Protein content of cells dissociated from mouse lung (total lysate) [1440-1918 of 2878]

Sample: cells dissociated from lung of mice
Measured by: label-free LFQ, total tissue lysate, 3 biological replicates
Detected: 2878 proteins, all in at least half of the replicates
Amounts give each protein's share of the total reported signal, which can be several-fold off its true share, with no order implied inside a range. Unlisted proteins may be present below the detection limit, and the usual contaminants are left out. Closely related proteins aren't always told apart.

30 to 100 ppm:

| Gene | Name |
| --- | --- |
| Aars1 | Alanine--tRNA ligase, cytoplasmic |
| Abcc1 | Multidrug resistance-associated protein 1 |
| Abce1 | ATP-binding cassette sub-family E member 1 |
| Abhd14b | Putative protein-lysine deacylase ABHD14B |
| Abi1 | Abl interactor 1 |
| Acox1 | Peroxisomal acyl-coenzyme A oxidase 1 |
| Acy1 | Aminoacylase-1 |
| Adss2 | Adenylosuccinate synthetase isozyme 2 |
| Afg3l2 | Mitochondrial inner membrane m-AAA protease component AFG3L2 |
| Agpat4 | 1-acyl-sn-glycerol-3-phosphate acyltransferase delta |
| Ahsa1 | Activator of 90 kDa heat shock protein ATPase homolog 1 |
| Ahsg | Alpha-2-HS-glycoprotein |
| Aimp1 | Aminoacyl tRNA synthase complex-interacting multifunctional protein 1 |
| Akap13 | A-kinase anchor protein 13 |
| Akr1b7 | Aldo-keto reductase family 1 member B7 |
| Akr1b8 | Aldose reductase-related protein 2 |
| Alad | Delta-aminolevulinic acid dehydratase |
| Aldh1b1 | Aldehyde dehydrogenase X, mitochondrial |
| Aldh3a1 | Aldehyde dehydrogenase, dimeric NADP-preferring |
| Anp32e | Acidic leucine-rich nuclear phosphoprotein 32 family member E |
| Ap1g1 | AP-1 complex subunit gamma-1 |
| Ap3b1 | AP-3 complex subunit beta-1 |
| Apobr | Apolipoprotein B receptor |
| Arf6 | ADP-ribosylation factor 6 |
| Arfgap1 | ADP-ribosylation factor GTPase-activating protein 1 |
| Arpc1a | Actin-related protein 2/3 complex subunit 1A |
| Arpp19 | cAMP-regulated phosphoprotein 19 |
| Arsa | Arylsulfatase A |
| Asl | Argininosuccinate lyase |
| Asph | Aspartyl/asparaginyl beta-hydroxylase |
| Atad1 | Outer mitochondrial transmembrane helix translocase |
| Atp11a | Phospholipid-transporting ATPase IH |
| Atp6v1c1 | V-type proton ATPase subunit C 1 |
| Atp6v1d | V-type proton ATPase subunit D |
| Atp6v1f | V-type proton ATPase subunit F |
| Aup1 | Lipid droplet-regulating VLDL assembly factor AUP1 |
| Banf1 | Barrier-to-autointegration factor |
| Bdh1 | D-beta-hydroxybutyrate dehydrogenase, mitochondrial |
| Bola1 | BolA-like protein 1 |
| Bola2 | BolA-like protein 2 |
| Bola3 | BolA-like protein 3 |
| Brcc3 | Lys-63-specific deubiquitinase BRCC36 |
| Bzw1 | eIF5-mimic protein 2 |
| Ca14 | Carbonic anhydrase 14 |
| Cacybp | Calcyclin-binding protein |
| Camk2d | Calcium/calmodulin-dependent protein kinase type II subunit delta |
| Cand1 | Cullin-associated NEDD8-dissociated protein 1 |
| Casp1 | Caspase-1 |
| Cast | Calpastatin |
| Cbx3 | Chromobox protein homolog 3 |
| Cd84 | SLAM family member 5 |
| Cdh13 | Cadherin-13 |
| Cdv3 | Protein CDV3 |
| Cept1 | Choline/ethanolaminephosphotransferase 1 |
| Cers2 | Ceramide synthase 2 |
| Ces1f | Carboxylesterase 1F |
| Chil4 | Chitinase-like protein 4 |
| Chmp4b | Charged multivesicular body protein 4b |
| Chmp6 | Charged multivesicular body protein 6 |
| Clec14a | C-type lectin domain family 14 member A |
| Clu | Clusterin |
| Cnpy3 | Protein canopy homolog 3 |
| Cops4 | COP9 signalosome complex subunit 4 |
| Copz1 | Coatomer subunit zeta-1 |
| Coq7 | NADPH-dependent 3-demethoxyubiquinone 3-hydroxylase, mitochondrial |
| Coq8a | Atypical kinase COQ8A, mitochondrial |
| Cp | Ceruloplasmin |
| Crat | Carnitine O-acetyltransferase |
| Crkl | Crk-like protein |
| Cryzl2 | Quinone oxidoreductase-like protein 2 |
| Csnk2a1 | Casein kinase II subunit alpha |
| Cst3 | Cystatin-C |
| Ctbp1 | C-terminal-binding protein 1 |
| Ctdsp1 | Carboxy-terminal domain RNA polymerase II polypeptide A small phosphatase 1 |
| Ctsl | Procathepsin L |
| Cttn | Src substrate cortactin |
| Cyb5r1 | NADH-cytochrome b5 reductase 1 |
| Cyba | Cytochrome b-245 light chain |
| Cyp20a1 | Cytochrome P450 20A1 |
| Dab2 | Disabled homolog 2 |
| Dap3 | Small ribosomal subunit protein mS29 |
| Dcps | m7GpppX diphosphatase |
| Ddi2 | Protein DDI1 homolog 2 |
| Ddt | D-dopachrome decarboxylase |
| Dglucy | D-glutamate cyclase, mitochondrial |
| Dhrs7 | Dehydrogenase/reductase SDR family member 7 |
| Dhx15 | ATP-dependent RNA helicase DHX15 |
| Dhx9 | ATP-dependent RNA helicase A |
| Dmac2l | ATP synthase subunit s, mitochondrial |
| Dnaja1 | DnaJ homolog subfamily A member 1 |
| Dnaja2 | DnaJ homolog subfamily A member 2 |
| Dnajb4 | DnaJ homolog subfamily B member 4 |
| Dnajc11 | DnaJ homolog subfamily C member 11 |
| Dnase2 | Deoxyribonuclease-2-alpha |
| Dpep1 | Dipeptidase 1 |
| Dtymk | Thymidylate kinase |
| Dync1i2 | Cytoplasmic dynein 1 intermediate chain 2 |
| Dynll1 | Dynein light chain 1, cytoplasmic |
| Dynlrb1 | Dynein light chain roadblock-type 1 |
| Efnb1 | Ephrin-B1 |
| Eftud2 | 116 kDa U5 small nuclear ribonucleoprotein component |
| Ehd3 | EH domain-containing protein 3 |
| Eif1ax | Eukaryotic translation initiation factor 1A, X-chromosomal |
| Eif2s1 | Eukaryotic translation initiation factor 2 subunit 1 |
| Eif2s3x | Eukaryotic translation initiation factor 2 subunit 3, X-linked |
| Eif3c | Eukaryotic translation initiation factor 3 subunit C |
| Eif3g | Eukaryotic translation initiation factor 3 subunit G |
| Eif3m | Eukaryotic translation initiation factor 3 subunit M |
| Eif4g1 | Eukaryotic translation initiation factor 4 gamma 1 |
| Eif5 | Eukaryotic translation initiation factor 5 |
| Eif6 | Eukaryotic translation initiation factor 6 |
| Elob | Elongin-B |
| Emc1 | ER membrane protein complex subunit 1 |
| Emc2 | ER membrane protein complex subunit 2 |
| Eng | Endoglin |
| Enpp4 | Bis(5'-adenosyl)-triphosphatase enpp4 |
| Eppk1 | Epiplakin |
| F2 | Prothrombin |
| Faah | Fatty-acid amide hydrolase 1 |
| Fahd1 | Oxaloacetate tautomerase FAHD1, mitochondrial |
| Fam210a | Protein FAM210A |
| Farsa | Phenylalanine--tRNA ligase alpha subunit |
| Fau | Ubiquitin-like FUBI-ribosomal protein eS30 fusion protein |
| Fcer1g | High affinity immunoglobulin epsilon receptor subunit gamma |
| Fcgr2 | Low affinity immunoglobulin gamma Fc region receptor II |
| Fcgrt | IgG receptor FcRn large subunit p51 |
| Fkbp8 | Peptidyl-prolyl cis-trans isomerase FKBP8 |
| Fn3krp | Ketosamine-3-kinase |
| Fnbp1 | Formin-binding protein 1 |
| Fus | RNA-binding protein FUS |
| G3bp1 | Ras GTPase-activating protein-binding protein 1 |
| Gaa | Lysosomal alpha-glucosidase |
| Galk1 | Galactokinase |
| Galk2 | N-acetylgalactosamine kinase |
| Galnt2 | Polypeptide N-acetylgalactosaminyltransferase 2 |
| Gatad2a | Transcriptional repressor p66 alpha |
| Gba1 | Lysosomal acid glucosylceramidase |
| Gclc | Glutamate--cysteine ligase catalytic subunit |
| Gclm | Glutamate--cysteine ligase regulatory subunit |
| Gcsh | Glycine cleavage system H protein, mitochondrial |
| Gfus | GDP-L-fucose synthase |
| Glipr2 | Golgi-associated plant pathogenesis-related protein 1 |
| Glrx | Glutaredoxin-1 |
| Gm2a | Ganglioside GM2 activator |
| Gnai1 | Guanine nucleotide-binding protein G(i) subunit alpha-1 |
| Gnb4 | Guanine nucleotide-binding protein subunit beta-4 |
| Gng12 | Guanine nucleotide-binding protein G(I)/G(S)/G(O) subunit gamma-12 |
| Gosr2 | Golgi SNAP receptor complex member 2 |
| Gpm6a | Neuronal membrane glycoprotein M6-a |
| Gstm2 | Glutathione S-transferase Mu 2 |
| Gucy1a1 | Guanylate cyclase soluble subunit alpha-1 |
| H1-2 | Histone H1.2 |
| H2-Q7/H2-Q9 | H-2 class I histocompatibility antigen, Q7 alpha chain |
| H3-3a/H3c2/H3c1/… | Histone H3.3 |
| Hars1 | Histidine--tRNA ligase, cytoplasmic |
| Hccs | Holocytochrome c-type synthase |
| Hck | Tyrosine-protein kinase HCK |
| Hdhd2 | Haloacid dehalogenase-like hydrolase domain-containing protein 2 |
| Hdhd5 | Haloacid dehalogenase-like hydrolase domain-containing 5 |
| Hgs | Hepatocyte growth factor-regulated tyrosine kinase substrate |
| Higd1a | HIG1 domain family member 1A, mitochondrial |
| Hint3 | Adenosine 5'-monophosphoramidase HINT3 |
| Hmgb2 | High mobility group protein B2 |
| Hmox1 | Heme oxygenase 1 |
| Hpgd | 15-hydroxyprostaglandin dehydrogenase [NAD(+)] |
| Hsdl1 | Inactive hydroxysteroid dehydrogenase-like protein 1 |
| Hsdl2 | Hydroxysteroid dehydrogenase-like protein 2 |
| Hspa13 | Heat shock 70 kDa protein 13 |
| Htra2 | Serine protease HTRA2, mitochondrial |
| Iah1 | Isoamyl acetate-hydrolyzing esterase 1 homolog |
| Iba57 | Iron-sulfur cluster assembly factor IBA57, mitochondrial |
| Ifitm3 | Interferon-induced transmembrane protein 3 |
| Ift57 | Intraflagellar transport protein 57 homolog |
| Igfbp7 | Insulin-like growth factor-binding protein 7 |
| Ighm | Immunoglobulin heavy constant mu |
| Irgm1 | Immunity-related GTPase family M protein 1 |
| Isca2 | Iron-sulfur cluster assembly 2 homolog, mitochondrial |
| Iscu | Iron-sulfur cluster assembly enzyme ISCU |
| Isyna1 | Inositol-3-phosphate synthase 1 |
| Itga5 | Integrin alpha-5 |
| Itsn2 | Intersectin-2 |
| Kctd12 | BTB/POZ domain-containing protein KCTD12 |
| Kynu | Kynureninase |
| Lactb | Serine beta-lactamase-like protein LACTB, mitochondrial |
| Lama3 | Laminin subunit alpha-3 |
| Lamc1 | Laminin subunit gamma-1 |
| Lamtor2 | Ragulator complex protein LAMTOR2 |
| Lcp2 | Lymphocyte cytosolic protein 2 |
| Lgalsl | Galectin-related protein |
| Lima1 | LIM domain and actin-binding protein 1 |
| Lmf2 | Lipase maturation factor 2 |
| Lpp | Lipoma-preferred partner homolog |
| Lrrc8d | Volume-regulated anion channel subunit LRRC8D |
| Lsm2 | U6 snRNA-associated Sm-like protein LSm2 |
| Lsm4 | U6 snRNA-associated Sm-like protein LSm4 |
| Lxn | Latexin |
| Lypla1 | Acyl-protein thioesterase 1 |
| Macroh2a1 | Core histone macro-H2A.1 |
| Manba | Beta-mannosidase |
| Map2k1 | Dual specificity mitogen-activated protein kinase kinase 1 |
| Mapre2 | Microtubule-associated protein RP/EB family member 2 |
| Mat2a | S-adenosylmethionine synthase isoform type-2 |
| Mat2b | Methionine adenosyltransferase 2 subunit beta |
| Matr3 | Matrin-3 |
| Mbnl1 | Muscleblind-like protein 1 |
| Mcat | Malonyl-CoA-acyl carrier protein transacylase, mitochondrial |
| Mcm2 | DNA replication licensing factor MCM2 |
| Mcm6 | DNA replication licensing factor MCM6 |
| Mecp2 | Methyl-CpG-binding protein 2 |
| Mecr | Enoyl-[acyl-carrier-protein] reductase, mitochondrial |
| Mesd | LRP chaperone MESD |
| Mff | Mitochondrial fission factor |
| Mfsd10 | Major facilitator superfamily domain-containing protein 10 |
| Mical1 | [F-actin]-monooxygenase MICAL1 |
| Mlycd | Malonyl-CoA decarboxylase, mitochondrial |
| Mmab | Corrinoid adenosyltransferase MMAB |
| Mprip | Myosin phosphatase Rho-interacting protein |
| Mrpl22 | Large ribosomal subunit protein uL22m |
| Mrpl37 | Large ribosomal subunit protein mL37 |
| Mrpl39 | Large ribosomal subunit protein mL39 |
| Mrps16 | Small ribosomal subunit protein bS16m |
| Mrps22 | Small ribosomal subunit protein mS22 |
| Mrps27 | Small ribosomal subunit protein mS27 |
| Mrps34 | Small ribosomal subunit protein mS34 |
| Mrps7 | Small ribosomal subunit protein uS7m |
| Msrb2 | Methionine-R-sulfoxide reductase B2, mitochondrial |
| Mtdh | Protein LYRIC |
| Mylk | Myosin light chain kinase, smooth muscle |
| Myo1d | Unconventional myosin-Id |
| Nadk2 | NAD kinase 2, mitochondrial |
| Nagk | N-acetyl-D-glucosamine kinase |
| Napg | Gamma-soluble NSF attachment protein |
| Ncf4 | Neutrophil cytosol factor 4 |
| Nck1 | SH2/SH3 adapter protein Nck1 |
| Ndrg1 | Protein NDRG1 |
| Ndufaf7 | Protein arginine methyltransferase NDUFAF7, mitochondrial |
| Ndufb1 | NADH dehydrogenase [ubiquinone] 1 beta subcomplex subunit 1 |
| Necap2 | Adaptin ear-binding coat-associated protein 2 |
| Nectin2 | Nectin-2 |
| Nfkb1 | Nuclear factor NF-kappa-B p105 subunit |
| Nlrx1 | NLR family member X1 |
| Nploc4 | Nuclear protein localization protein 4 homolog |
| Npr1 | Atrial natriuretic peptide receptor 1 |
| Nrp1 | Neuropilin-1 |
| Nsdhl | Sterol-4-alpha-carboxylate 3-dehydrogenase, decarboxylating |
| Nt5c2 | Cytosolic purine 5'-nucleotidase |
| Nt5c3a | Cytosolic 5'-nucleotidase 3A |
| Nudc | Nuclear migration protein nudC |
| Nudt5 | ADP-sugar pyrophosphatase |
| Osbp | Oxysterol-binding protein 1 |
| P4ha1 | Prolyl 4-hydroxylase subunit alpha-1 |
| Pacsin2 | Protein kinase C and casein kinase substrate in neurons protein 2 |
| Pafah1b2 | Platelet-activating factor acetylhydrolase IB subunit alpha2 |
| Pafah1b3 | Platelet-activating factor acetylhydrolase IB subunit alpha1 |
| Pals1 | Protein PALS1 |
| Paox | Peroxisomal N(1)-acetyl-spermine/spermidine oxidase |
| Patj | InaD-like protein |
| Pcyox1l | Prenylcysteine oxidase 1-like |
| Pcyt1a | Choline-phosphate cytidylyltransferase A |
| Pdcd10 | Programmed cell death protein 10 |
| Pdcd5 | Programmed cell death protein 5 |
| Pdcd6 | Programmed cell death protein 6 |
| Pde5a | cGMP-specific 3',5'-cyclic phosphodiesterase |
| Pdk1 | [Pyruvate dehydrogenase (acetyl-transferring)] kinase isozyme 1, mitochondrial |
| Pdp1 | [Pyruvate dehydrogenase [acetyl-transferring]]-phosphatase 1, mitochondrial |
| Pea15 | Astrocytic phosphoprotein PEA-15 |
| Pfas | Phosphoribosylformylglycinamidine synthase |
| Pfdn5 | Prefoldin subunit 5 |
| Pfkl | ATP-dependent 6-phosphofructokinase, liver type |
| Pgp | Glycerol-3-phosphate phosphatase |
| Phpt1 | 14 kDa phosphohistidine phosphatase |
| Pigs | GPI-anchor transamidase component PIGS |
| Pigt | GPI-anchor transamidase component PIGT |
| Pitpnb | Phosphatidylinositol transfer protein beta isoform |
| Pla2g15 | Lysosomal phospholipase A and acyltransferase |
| Plaa | Phospholipase A-2-activating protein |
| Plbd1 | Phospholipase B-like 1 |
| Plpbp | Pyridoxal phosphate homeostasis protein |
| Plxna1 | Plexin-A1 |
| Pm20d1 | N-fatty-acyl-amino acid synthase/hydrolase PM20D1 |
| Pmm2 | Phosphomannomutase 2 |
| Pnpo | Pyridoxine-5'-phosphate oxidase |
| Pofut1 | GDP-fucose protein O-fucosyltransferase 1 |
| Ppm1a | Protein phosphatase 1A |
| Ppp1r7 | Protein phosphatase 1 regulatory subunit 7 |
| Ppp2r2a | Serine/threonine-protein phosphatase 2A 55 kDa regulatory subunit B alpha isoform |
| Ppp3cb | Serine/threonine-protein phosphatase 2B catalytic subunit beta isoform |
| Ppp4c | Serine/threonine-protein phosphatase 4 catalytic subunit |
| Ppp6c | Serine/threonine-protein phosphatase 6 catalytic subunit |
| Ppt2 | Lysosomal thioesterase PPT2 |
| Prg2 | Bone marrow proteoglycan |
| Prkaa1 | 5'-AMP-activated protein kinase catalytic subunit alpha-1 |
| Prkar1a | cAMP-dependent protein kinase type I-alpha regulatory subunit |
| Prkch | Protein kinase C eta type |
| Prkd2 | Serine/threonine-protein kinase D2 |
| Prmt1 | Protein arginine N-methyltransferase 1 |
| Prrc2a | Protein PRRC2A |
| Psmd1 | 26S proteasome non-ATPase regulatory subunit 1 |
| Psmd14 | 26S proteasome non-ATPase regulatory subunit 14 |
| Psmd4 | 26S proteasome non-ATPase regulatory subunit 4 |
| Psmd6 | 26S proteasome non-ATPase regulatory subunit 6 |
| Ptcd3 | Small ribosomal subunit protein mS39 |
| Ptges2 | Prostaglandin E synthase 2 |
| Ptgr1 | Prostaglandin reductase 1 |
| Ptpa | Serine/threonine-protein phosphatase 2A activator |
| Ptpn12 | Tyrosine-protein phosphatase non-receptor type 12 |
| Ptprz1 | Receptor-type tyrosine-protein phosphatase zeta |
| Pttg1ip | Pituitary tumor-transforming gene 1 protein-interacting protein |
| Pycard | Apoptosis-associated speck-like protein containing a CARD |
| Q8VE95 | UPF0598 protein C8orf82 homolog |
| Rab18 | Ras-related protein Rab-18 |
| Rab1b | Ras-related protein Rab-1B |
| Rae1 | mRNA export factor |
| Raly | RNA-binding protein Raly |
| Ranbp3 | Ran-binding protein 3 |
| Rars1 | Arginine--tRNA ligase, cytoplasmic |
| Rasa3 | Ras GTPase-activating protein 3 |
| Rasgrp2 | RAS guanyl-releasing protein 2 |
| Rbbp7 | Histone-binding protein RBBP7 |
| Rcn1 | Reticulocalbin-1 |
| Rcn3 | Reticulocalbin-3 |
| Rdh14 | Retinol dehydrogenase 14 |
| Rela | Transcription factor p65 |
| Rgs18 | Regulator of G-protein signaling 18 |
| Rhoc | Rho-related GTP-binding protein RhoC |
| Rhot1 | Mitochondrial Rho GTPase 1 |
| Rmdn2 | Regulator of microtubule dynamics protein 2 |
| Rmdn3 | Regulator of microtubule dynamics protein 3 |
| Rock2 | Rho-associated protein kinase 2 |
| Rp2 | Protein XRP2 |
| Rpl29 | Large ribosomal subunit protein eL29 |
| Rpl31 | Large ribosomal subunit protein eL31 |
| Rpl34 | Large ribosomal subunit protein eL34 |
| Rpl35a | Large ribosomal subunit protein eL33 |
| Rpl36 | Large ribosomal subunit protein eL36 |
| Rpl38 | Large ribosomal subunit protein eL38 |
| Rps27 | Small ribosomal subunit protein eS27 |
| Rps28 | Small ribosomal subunit protein eS28 |
| Rragc/Rragd | Ras-related GTP-binding protein C |
| Rusf1 | RUS family member 1 |
| Ruvbl2 | RuvB-like 2 |
| Sars2 | Serine--tRNA ligase, mitochondrial |
| Sash3 | SAM and SH3 domain-containing protein 3 |
| Sdf2 | Stromal cell-derived factor 2 |
| Sec13 | Protein SEC13 homolog |
| Sec23a | Protein transport protein Sec23A |
| Sec61a1/Sec61a2 | Protein transport protein Sec61 subunit alpha isoform 1 |
| Selenof | Selenoprotein F |
| Selenot | Thioredoxin reductase-like selenoprotein T |
| Septin6 | Septin-6 |
| Serinc3 | Serine incorporator 3 |
| Setdb1 | Histone-lysine N-methyltransferase SETDB1 |
| Sf1 | Splicing factor 1 |
| Sf3b3 | Splicing factor 3B subunit 3 |
| Sgpl1 | Sphingosine-1-phosphate lyase 1 |
| Sgta | Small glutamine-rich tetratricopeptide repeat-containing protein alpha |
| Shtn1 | Shootin-1 |
| Sirpa | Tyrosine-protein phosphatase non-receptor type substrate 1 |
| Skic8 | Superkiller complex protein 8 |
| Skp1 | S-phase kinase-associated protein 1 |
| Slc12a7 | Solute carrier family 12 member 7 |
| Slc25a23 | Mitochondrial adenyl nucleotide antiporter SLC25A23 |
| Snap29 | Synaptosomal-associated protein 29 |
| Snrpd3 | Small nuclear ribonucleoprotein Sm D3 |
| Sntb2 | Beta-2-syntrophin |
| Snx12 | Sorting nexin-12 |
| Snx6 | Sorting nexin-6 |
| Spag9 | C-Jun-amino-terminal kinase-interacting protein 4 |
| Spcs1 | Signal peptidase complex subunit 1 |
| Spn | Leukosialin |
| Spryd4 | SPRY domain-containing protein 4 |
| Srp54 | Signal recognition particle subunit SRP54 |
| Srp9 | Signal recognition particle 9 kDa protein |
| Stat3 | Signal transducer and activator of transcription 3 |
| Stat5b | Signal transducer and activator of transcription 5B |
| Sting1 | Stimulator of interferon genes protein |
| Stt3b | Dolichyl-diphosphooligosaccharide--protein glycosyltransferase subunit STT3B |
| Sugt1 | Protein SGT1 homolog |
| Sun1 | SUN domain-containing protein 1 |
| Synj2bp | Synaptojanin-2-binding protein |
| Taco1 | Translational activator of cytochrome c oxidase 1 |
| Tamm41 | Phosphatidate cytidylyltransferase, mitochondrial |
| Tasor | Protein TASOR |
| Tgfb1i1 | Transforming growth factor beta-1-induced transcript 1 protein |
| Thoc1 | THO complex subunit 1 |
| Timm10 | Mitochondrial import inner membrane translocase subunit Tim10 |
| Timm23 | Mitochondrial import inner membrane translocase subunit Tim23 |
| Timm29 | Mitochondrial import inner membrane translocase subunit Tim29 |
| Tm9sf4 | Transmembrane 9 superfamily member 4 |
| Tmem106b | Transmembrane protein 106B |
| Tmem11 | Transmembrane protein 11, mitochondrial |
| Tmem65 | Transmembrane protein 65 |
| Tollip | Toll-interacting protein |
| Tom1 | Target of Myb1 membrane trafficking protein |
| Tpp2 | Tripeptidyl-peptidase 2 |
| Triap1 | TP53-regulated inhibitor of apoptosis 1 |
| Trnt1 | CCA tRNA nucleotidyltransferase 1, mitochondrial |
| Tspan14 | Tetraspanin-14 |
| Tspan15 | Tetraspanin-15 |
| Ttll12 | Tubulin--tyrosine ligase-like protein 12 |
| U2surp | U2 snRNP-associated SURP motif-containing protein |
| Ubash3b | Ubiquitin-associated and SH3 domain-containing protein B |
| Ube2k | Ubiquitin-conjugating enzyme E2 K |
| Ube2v1 | Ubiquitin-conjugating enzyme E2 variant 1 |
| Ubl3 | Ubiquitin-like protein 3 |
| Ubqln2 | Ubiquilin-2 |
| Ufc1 | Ubiquitin-fold modifier-conjugating enzyme 1 |
| Unc13d | Protein unc-13 homolog D |
| Uso1 | General vesicular transport factor p115 |
| Vars1 | Valine--tRNA ligase |
| Vps26b | Vacuolar protein sorting-associated protein 26B |
| Vps4b | Vacuolar protein sorting-associated protein 4B |
| Vti1b | Vesicle transport through interaction with t-SNAREs homolog 1B |

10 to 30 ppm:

| Gene | Description |
| --- | --- |
| Agrn | Agrin |
| Ankfy1 | Rabankyrin-5 |
| Ap1m1 | AP-1 complex subunit mu-1 |
| As3mt | Arsenite methyltransferase |
| Chchd4 | Mitochondrial intermembrane space import and assembly protein 40 |
| Cisd3 | CDGSH iron-sulfur domain-containing protein 3, mitochondrial |
| Clpx | ATP-dependent clpX-like chaperone, mitochondrial |
| Cmc2 | COX assembly mitochondrial protein 2 homolog |
| Cops2 | COP9 signalosome complex subunit 2 |
| Cops6 | COP9 signalosome complex subunit 6 |
| Cops8 | COP9 signalosome complex subunit 8 |
| Csde1 | Cold shock domain-containing protein E1 |
| Cxcl15 | C-X-C motif chemokine 15 |
| Dhcr7 | 7-dehydrocholesterol reductase |
| Ecsit | Evolutionarily conserved signaling intermediate in Toll pathway, mitochondrial |
| Eif3j1/Eif3j2 | Eukaryotic translation initiation factor 3 subunit J-A |
| Eprs1 | Bifunctional glutamate/proline--tRNA ligase |
| Fars2 | Phenylalanine--tRNA ligase, mitochondrial |
| Fkbp15 | FK506-binding protein 15 |
| Gart | Trifunctional purine biosynthetic protein adenosine-3 |
| Gbp2 | Guanylate-binding protein 2 |
| Gfer | FAD-linked sulfhydryl oxidase ALR |
| Glg1 | Golgi apparatus protein 1 |
| Gmpr2 | GMP reductase 2 |
| Gng11 | Guanine nucleotide-binding protein G(I)/G(S)/G(O) subunit gamma-11 |
| Hdlbp | Vigilin |
| Hspa1a/Hspa1b | Heat shock 70 kDa protein 1A |
| Hspa4l | Heat shock 70 kDa protein 4L |
| Jpt2 | Jupiter microtubule associated homolog 2 |
| L2hgdh | L-2-hydroxyglutarate dehydrogenase, mitochondrial |
| Lsm8 | U6 snRNA-associated Sm-like protein LSm8 |
| Lyve1 | Lymphatic vessel endothelial hyaluronic acid receptor 1 |
| Mapkapk2 | MAP kinase-activated protein kinase 2 |
| Mb | Myoglobin |
| Mcm7 | DNA replication licensing factor MCM7 |
| Mmrn1 | Multimerin-1 |
| Mrpl24 | Large ribosomal subunit protein uL24m |
| Mthfs | 5-formyltetrahydrofolate cyclo-ligase |
| Ndufaf3 | NADH dehydrogenase [ubiquinone] 1 alpha subcomplex assembly factor 3 |
| Nub1 | NEDD8 ultimate buster 1 |
| Pip4k2a | Phosphatidylinositol 5-phosphate 4-kinase type-2 alpha |
| Poglut3 | Protein O-glucosyltransferase 3 |
| Ppm1b | Protein phosphatase 1B |
| Psat1 | Phosphoserine aminotransferase |
| Ptpra | Receptor-type tyrosine-protein phosphatase alpha |
| Ptpre | Receptor-type tyrosine-protein phosphatase epsilon |
| Ranbp2 | E3 SUMO-protein ligase RanBP2 |
| Rdh11 | Retinol dehydrogenase 11 |
| Rhob | Rho-related GTP-binding protein RhoB |
| Rps15 | Small ribosomal subunit protein uS19 |
| Rufy1 | RUN and FYVE domain-containing protein 1 |
| Scrib | Protein scribble homolog |
| Sec61b | Protein transport protein Sec61 subunit beta |
| Sh3glb1 | Endophilin-B1 |
| Slc16a3 | Monocarboxylate transporter 4 |
| Slc43a3 | Equilibrative nucleobase transporter 1 |
| Snrpb/Snrpn | Small nuclear ribonucleoprotein-associated protein B |
| Spta1 | Spectrin alpha chain, erythrocytic 1 |
| Stk10 | Serine/threonine-protein kinase 10 |
| Tcerg1 | Transcription elongation regulator 1 |
| Tfam | Transcription factor A, mitochondrial |
| Tns2 | Tensin-2 |
| Tomm34 | Mitochondrial import receptor subunit TOM34 |
| Tsg101 | Tumor susceptibility gene 101 protein |
| Yes1 | Tyrosine-protein kinase Yes |
| Zfx | Zinc finger X-chromosomal protein |